**Gallus gallus DLGAP5 (DLG associated protein 5)**

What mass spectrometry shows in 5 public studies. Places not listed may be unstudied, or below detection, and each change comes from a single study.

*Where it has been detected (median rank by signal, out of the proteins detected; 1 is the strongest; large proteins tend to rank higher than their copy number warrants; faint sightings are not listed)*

  bursa of Fabricius (Gallus gallus with Reticuloendotheliosis virus): no. 1800 of 5600 (1 study)
  DT40 cells: no. 2000 of 5100 (2 studies, 1300 to 2600)
  midbrain: no. 3500 of 5800 (1 study)

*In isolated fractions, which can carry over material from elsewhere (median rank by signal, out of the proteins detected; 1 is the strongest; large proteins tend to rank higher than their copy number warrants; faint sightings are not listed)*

  DT40 cells, chromatin: no. 250 of 4200 (1 study)

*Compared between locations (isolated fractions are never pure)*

  Gallus gallus embryo cells | migrasomes (collagen) vs cell body | 2.4x higher (n=3)
  Gallus gallus embryo cells | migrasomes (trypsin) vs cell body | 2.5x higher (n=2)